== Mus musculus Catenin delta-1 (Ctnnd1) (entries 1 to 253 of 507) ==

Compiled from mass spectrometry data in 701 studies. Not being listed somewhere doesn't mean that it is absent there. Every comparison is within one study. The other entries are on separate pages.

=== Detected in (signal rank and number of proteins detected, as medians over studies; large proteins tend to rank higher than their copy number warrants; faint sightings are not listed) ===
• KP-1 cells [#70 of 3600 (1 study)]
• colon epithelium (Mus musculus with Citrobacter rodentium) [#93 of 6300 (1 study)]
• glomeruli [#190 of 9700 (1 study)]
• iKras PDAC cells [#150 of 5100 (1 study)]
• glomerular endothelial cells [#140 of 4000 (1 study)]
• colon epithelial cells [#150 of 4700 (5 studies, 63 to 200)]
• distal colon [#190 of 6000 (1 study)]
• cortical thymic epithelial cells [#150 of 2900 (1 study)]
• liver sinusoidal endothelial cells [#220 of 6500 (1 study)]
• intestinal organoids [#190 of 4600 (3 studies, 180 to 480)]
• cortical astrocytes [#230 of 6500 (1 study)]
• lung endothelial cells [#87 of 900 (1 study)]
• alveolar type 2 cells [#190 of 3700 (1 study)]
• liver endothelial cells [#200 of 4100 (1 study)]
• KPK cells [#190 of 3700 (1 study)]
• proximal colon [#250 of 5900 (1 study)]
• C2C12 cells [#280 of 7200 (1 study)]
• embryo head [#290 of 7400 (1 study)]
• intestinal epithelial cells [#290 of 7300 (1 study)]
• colon (Mus musculus with Citrobacter rodentium) [#260 of 4700 (1 study)]
• small intestine epithelium [#250 of 4200 (2 studies, 220 to 280)]
• cardiac endothelial cells [#180 of 2100 (1 study)]
• podocytes [#310 of 5500 (2 studies, 130 to 490)]
• lung fibroblasts [#390 of 7100 (1 study)]
• cecum [#300 of 4200 (1 study)]
• gastric epithelial cells [#320 of 4400 (1 study)]
• kidney medullary cells [#320 of 4200 (1 study)]
• pericytes [#360 of 5000 (1 study)]
• pancreatic cancer cells [#430 of 7100 (1 study)]
• bEnd.3 cells [#380 of 5300 (2 studies, 180 to 570)]
• brain endothelial cells [#290 of 3100 (7 studies, 140 to 900)]
• cardiac outflow tract [#410 of 6200 (1 study)]
• calvarial osteoblasts [#370 of 4800 (1 study)]
• intestine [#470 of 7600 (3 studies, 190 to 650)]
• lung [#390 of 5000 (22 studies, middle half 270 to 530)]
• B16-F10 cells [#480 of 7400 (1 study)]
• small cell lung cancer cells [#430 of 5700 (1 study)]
• pancreatic cancer organoids [#420 of 5100 (1 study)]
• LM3 cells [#450 of 5800 (1 study)]
• AML12 cells [#450 of 5600 (2 studies, 410 to 480)]
• skin fibroblasts [#440 of 5400 (1 study)]
• CLU177 cells [#400 of 4100 (1 study)]
• reprogrammed hepatocytes [#410 of 3800 (1 study)]
• trachea [#240 of 1300 (1 study)]
• colon crypt stem cells [#270 of 1600 (1 study)]
• lung tumor [#480 of 5000 (2 studies, 140 to 810)]
• large intestine [#580 of 7300 (1 study)]
• lacrimal gland [#260 of 1500 (1 study)]
• small intestine [#490 of 5200 (3 studies, 390 to 800)]
• fibroblasts [#550 of 6400 (2 studies, 320 to 780)]
• mIMCD-3 cells [#490 of 5100 (2 studies, 470 to 510)]
• ileum [#420 of 3600 (2 studies, 200 to 640)]
• colon absorptive progenitor cells [#290 of 1600 (1 study)]
• spinal cord stem cell cultures [#500 of 4900 (1 study)]
• somites [#620 of 7500 (1 study)]
• posterior presomitic mesoderm [#620 of 7400 (1 study)]
• blastocyst [#470 of 4300 (4 studies, 360 to 630)]
• heart endothelial cells [#210 of 820 (1 study)]
• kidney glomerulus [#690 of 8800 (1 study)]
• anterior presomitic mesoderm [#640 of 7500 (1 study)]
• lymph node fibroblastic reticular cells [#390 of 2800 (1 study)]
• B16 cells [#560 of 5600 (1 study)]
• intestinal crypts [#460 of 3800 (2 studies, 270 to 650)]
• primary myoblasts [#540 of 5000 (2 studies, 460 to 630)]
• colon enterocytes [#300 of 1500 (1 study)]
• jejunum [#520 of 4500 (4 studies, 300 to 2600)]
• colon [#460 of 3300 (12 studies, middle half 420 to 560)]
• mesangial cells [#470 of 3500 (1 study)]
• ML-1 cells [#680 of 7000 (1 study)]
• stomach [#710 of 7700 (3 studies, 710 to 790)]
• granulosa cells [#460 of 3200 (1 study)]
• paw skin [#690 of 6900 (2 studies, 570 to 800)]
• lung tumor-derived cells [#350 of 1800 (1 study)]
• muscle satellite cells [#430 of 2700 (1 study)]
• cortical neurons (Mus musculus with West Nile virus) [#590 of 4800 (1 study)]
• colonic mucus [#330 of 1500 (1 study)]
• sciatic nerve [#700 of 6400 (5 studies, 280 to 1100)]
• Paneth cells [#600 of 4600 (1 study)]
• Paneth cells (Mus musculus with Salmonella enterica) [#600 of 4600 (1 study)]
• dorsal root ganglion macrophages [#380 of 1900 (1 study)]
• pluripotent stem cells [#760 of 7000 (1 study)]
• TtT/GF cells [#400 of 2000 (1 study)]
• colon secretory progenitor cells [#310 of 1100 (1 study)]
• nucleus pulposus [#600 of 4300 (1 study)]
• ovary [#780 of 6900 (2 studies, 580 to 980)]
• spinal cord neural stem cells [#710 of 5400 (1 study)]
• NIH-3T3 cells [#680 of 4900 (7 studies, 440 to 1000)]
• NCU10K cells [#590 of 3600 (1 study)]
• pulmonary artery smooth muscle cells [#470 of 2200 (1 study)]
• colon tuft cells [#290 of 830 (1 study)]
• glomerulus [#650 of 4200 (5 studies, 460 to 960)]
• tenocytes [#790 of 6200 (1 study)]
• lung adenocarcinoma cells [#760 of 5500 (1 study)]
• pancreatic epithelial cells [#750 of 5400 (1 study)]
• cecal submucosal edema [#460 of 2100 (1 study)]
• skeletal muscle endothelial cells [#290 of 810 (1 study)]
• embryonic fibroblasts [#720 of 4800 (26 studies, middle half 500 to 920)]
• gastruloids [#740 of 5000 (1 study)]
• type II pneumocytes [#420 of 1600 (1 study)]
• muscle stem cells [#800 of 5900 (2 studies, 790 to 820)]
• embryonic cerebral cortex [#830 of 6200 (2 studies, 780 to 880)]
• MPC3 cells [#540 of 2500 (1 study)]
• head [#830 of 5800 (1 study)]
• kidney tubules [#850 of 6100 (2 studies, 810 to 890)]
• MutuDC cells [#890 of 6400 (1 study)]
• thalamus [#1100 of 8800 (1 study)]
• embryonic stem cells [#800 of 4900 (26 studies, middle half 660 to 920)]
• MEF cells [#830 of 5100 (1 study)]
• pancreatic islets [#880 of 5700 (6 studies, 470 to 1300)]
• intestinal villus [#370 of 1000 (1 study)]
• cerebral microvessels [#560 of 2300 (1 study)]
• hepatocytes [#860 of 5300 (4 studies, 420 to 1100)]
• abscess interface (Mus musculus with Staphylococcus aureus) [#560 of 2200 (1 study)]
• neocortex [#870 of 5100 (1 study)]
• submandibular gland [#760 of 3900 (1 study)]
• diaphragm [#980 of 6100 (1 study)]
• liver-recruited macrophages [#870 of 4600 (1 study)]
• retinal progenitor cells [#880 of 4700 (1 study)]
• EpH4 cells [#540 of 1800 (1 study)]
• pancreas [#1100 of 7000 (3 studies, 380 to 1700)]
• GT1-7 cells [#790 of 3700 (1 study)]
• cortico-hippocampal neurons [#800 of 3800 (1 study)]
• prefrontal cortex [#980 of 5600 (4 studies, 960 to 1100)]
• hepatoma cells [#1200 of 8600 (1 study)]
• lung neutrophils [#820 of 3800 (1 study)]
• kidney abscess (Mus musculus with Staphylococcus aureus) [#610 of 2100 (1 study)]
• skin [#710 of 2600 (4 studies, 640 to 960)]
• immortalized bone marrow-derived macrophages [#920 of 4400 (5 studies, 690 to 1700)]
• cortical neurons [#970 of 4900 (9 studies, middle half 670 to 1200)]
• sublingual gland [#870 of 3900 (1 study)]
• E0771 cells [#1100 of 6000 (1 study)]
• neural stem cells [#840 of 3600 (4 studies, 560 to 900)]
• neural progenitor cells [#960 of 4600 (2 studies, 920 to 1000)]
• mixed forebrain culture [#820 of 3300 (1 study)]
• forebrain [#1200 of 7600 (1 study)]
• tear fluid [#520 of 1300 (2 studies, 430 to 610)]
• kidney [#970 of 4600 (27 studies, middle half 680 to 1100)]
• forepaw [#850 of 3500 (1 study)]
• heart left ventricle [#980 of 4600 (4 studies, 710 to 1200)]
• blood progenitor cells [#1300 of 8300 (1 study)]
• kidney (Mus musculus with Mouse kidney parvovirus) [#670 of 2100 (1 study)]
• intestinal crypt (Paneth cell-enriched) [#460 of 1000 (1 study)]
• dorsal root ganglion [#1300 of 7900 (3 studies, 760 to 1400)]
• thoracic aorta [#1300 of 7900 (1 study)]
• N9 microglia [#1200 of 6300 (1 study)]
• back skin [#910 of 3600 (1 study)]
• late 2-cell embryo [#1100 of 5200 (2 studies, 800 to 1400)]
• primary neurons [#1500 of 9200 (1 study)]
• C2C12 myotubes [#950 of 3700 (4 studies, 300 to 1700)]
• liver [#1100 of 4800 (91 studies, middle half 720 to 1200)]
• CGR8 cells [#1200 of 6000 (1 study)]
• primary hepatocytes [#1100 of 4900 (2 studies, 990 to 1200)]
• RIL-175 cells [#690 of 1900 (1 study)]
• LLC cells [#1200 of 5500 (1 study)]
• cornea (Mus musculus with Homo sapiens) [#460 of 830 (1 study)]
• RAW264.7 cells [#1100 of 4900 (5 studies, 900 to 1500)]
• ileum (Mus musculus with Schistosoma mansoni) [#530 of 1100 (1 study)]
• J774A.1 cells [#1200 of 5900 (1 study)]
• cornea [#520 of 1000 (2 studies, 430 to 610)]
• hippocampal neurons [#1400 of 7300 (2 studies, 1300 to 1600)]
• immortalized macrophages [#990 of 3400 (2 studies, 800 to 1200)]
• BMA3.1A7 cells [#1300 of 5500 (1 study)]
• epididymal white adipose tissue [#1300 of 5500 (4 studies, 930 to 1500)]
• Y1 cells [#990 of 3400 (1 study)]
• kidney cortex [#700 of 1700 (2 studies, 530 to 880)]
• muscle [#1000 of 3500 (1 study)]
• 3T3-L1 adipocytes [#950 of 3000 (1 study)]
• CT26 cells [#810 of 2100 (1 study)]
• bone marrow-derived macrophages [#1300 of 5600 (10 studies, middle half 730 to 1700)]
• left atrium [#1300 of 5300 (2 studies, 1200 to 1400)]
• mammary tumor cells [#940 of 2800 (2 studies, 540 to 1300)]
• IMG microglial cells [#1600 of 7700 (2 studies, 1200 to 2000)]
• cancer-associated fibroblasts [#1300 of 5500 (1 study)]
• aorta [#1200 of 4400 (3 studies, 1100 to 1500)]
• right atrium [#1300 of 5500 (2 studies, 1200 to 1500)]
• cardiomyocytes [#1100 of 3900 (2 studies, 990 to 1300)]
• late 1-cell embryo [#1300 of 5200 (2 studies, 970 to 1700)]
• testis [#1400 of 5900 (7 studies, 710 to 1900)]
• cortical projection neurons [#690 of 1400 (1 study)]
• macrophages [#1400 of 5500 (2 studies, 1300 to 1400)]
• spleen [#1600 of 7000 (10 studies, middle half 1300 to 2100)]
• striatum [#1400 of 5700 (7 studies, 1100 to 1900)]
• cerebral cortex [#1300 of 4500 (15 studies, middle half 1000 to 1600)]
• mast cells [#1500 of 6600 (1 study)]
• hepatocellular carcinoma tumor [#630 of 1100 (1 study)]
• MIN6 cells [#1400 of 5600 (2 studies, 1400 to 1500)]
• adipose tissue [#1600 of 6500 (1 study)]
• Pfa1 cells [#1200 of 4100 (1 study)]
• tail tendon [#930 of 2300 (1 study)]
• astrocytes [#1600 of 6400 (2 studies, 570 to 2500)]
• renal proximal tubule cells [#870 of 2000 (1 study)]
• embryo [#1400 of 5400 (2 studies, 820 to 2000)]
• BV-2 cells [#1500 of 6100 (4 studies, 1000 to 2300)]
• 8-cell embryo [#1200 of 3900 (2 studies, 890 to 1500)]
• Hoxb8 progenitor cells [#1400 of 4800 (1 study)]
• Pfa1 embryonic fibroblasts [#860 of 1900 (1 study)]
• Ba/F3 cells [#1500 of 5700 (1 study)]
• frontal cortex [#1500 of 5400 (2 studies, 1300 to 1600)]
• 4-cell embryo [#1200 of 3600 (2 studies, 960 to 1400)]
• heart [#1300 of 3900 (29 studies, middle half 1100 to 1700)]
• inhibitory forebrain neurons [#1200 of 3800 (1 study)]
• brown adipose tissue [#1400 of 4600 (9 studies, middle half 1300 to 1700)]
• cultured microglia [#1700 of 7000 (1 study)]
• brain [#1500 of 5400 (39 studies, middle half 1200 to 2000)]
• Hepa 1-6 cells [#1600 of 6100 (2 studies, 900 to 2300)]
• prostate [#1200 of 3100 (2 studies, 1000 to 1300)]
• superior mesenteric artery [#1000 of 2400 (1 study)]
• MII oocytes [#1500 of 5200 (2 studies, 1200 to 1900)]
• back skin dermis [#920 of 1900 (1 study)]
• visceral adipose tissue [#1700 of 6300 (2 studies, 1600 to 1700)]
• cecal contents (microbial community with Mus musculus) [#910 of 1800 (1 study)]
• sperm [#1400 of 4600 (2 studies, 590 to 2300)]
• NSC-34 cells [#1700 of 6300 (1 study)]
• morula [#1400 of 4300 (2 studies, 760 to 2100)]
• neural retina [#1700 of 6200 (2 studies, 1600 to 1800)]
• aortic root [#1100 of 2400 (1 study)]
• thymus [#1900 of 7900 (2 studies, 1500 to 2400)]
• spermatogonia [#1700 of 5900 (2 studies, 1300 to 2100)]
• gonadal white adipocytes [#1900 of 7600 (1 study)]
• cortical cultures [#1100 of 2700 (2 studies, 670 to 1600)]
• left ventricle [#1600 of 4800 (5 studies, 1100 to 1900)]
• hypothalamus [#1800 of 6300 (5 studies, 1700 to 2700)]
• gonadal adipose tissue [#1800 of 6400 (1 study)]
• mini-oocytes [#1800 of 6000 (1 study)]
• peritoneal macrophages [#1900 of 6800 (1 study)]
• subcutaneous adipose tissue [#1800 of 6200 (2 studies, 1600 to 2000)]
• midbrain [#1600 of 5100 (1 study)]
• preosteoclasts [#1700 of 5600 (1 study)]
• right ventricle [#1600 of 4900 (3 studies, 1200 to 2000)]
• lens [#1300 of 3100 (2 studies, 1000 to 1500)]
• preCFU-E bone marrow progenitors [#1600 of 4400 (1 study)]
• preMegE bone marrow progenitors [#1600 of 4200 (1 study)]
• bone marrow-derived dendritic cells [#1400 of 3200 (1 study)]
• cochlea [#860 of 1300 (1 study)]
• subcutaneous white adipose tissue [#1900 of 6100 (3 studies, 1600 to 2600)]
• cerebellum [#1900 of 6000 (7 studies, 1800 to 2700)]
• round spermatids [#1900 of 6100 (2 studies, 1300 to 2500)]
• RAW264.7 cells (Mus musculus with Streptococcus suis) [#1300 of 2800 (1 study)]
• spermatocytes [#2100 of 7000 (1 study)]
• ear dermis [#1100 of 2000 (1 study)]
• skeletal muscle [#1700 of 4600 (5 studies, 1700 to 2700)]
• circle of Willis [#1600 of 4000 (1 study)]
• cultured hippocampal neurons [#1700 of 4400 (1 study)]
• spinal cord [#1900 of 5300 (2 studies, 1800 to 2100)]
• microglia [#2100 of 6100 (8 studies, middle half 1900 to 2200)]
• hippocampus [#1800 of 4400 (35 studies, middle half 1500 to 2100)]
• splenic red pulp macrophages [#2100 of 6400 (1 study)]
• neuroblastoma tumor [#2400 of 8200 (2 studies, 2000 to 2900)]
• bone marrow inflammatory monocytes [#2200 of 6700 (1 study)]
• retina [#1800 of 4500 (10 studies, middle half 1400 to 2200)]
• spinal cord macrophages [#2500 of 8400 (1 study)]
• AML cells [#2100 of 5600 (1 study)]
• oocytes and preimplantation embryos [#1400 of 2600 (1 study)]